DNAJB4 (J domain-containing protein), Cavia porcellus

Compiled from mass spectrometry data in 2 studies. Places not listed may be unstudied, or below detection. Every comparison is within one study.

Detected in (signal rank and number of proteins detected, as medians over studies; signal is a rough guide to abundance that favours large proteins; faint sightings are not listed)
retina [#1300 of 6600 (1 study)]
choroid [#2500 of 6700 (1 study)]
sclera [#3100 of 6100 (1 study)]

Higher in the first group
aortic constriction plus isoproterenol heart failure vs sham control, in left ventricle free wall of guinea pig hearts: 1.3× (n=4)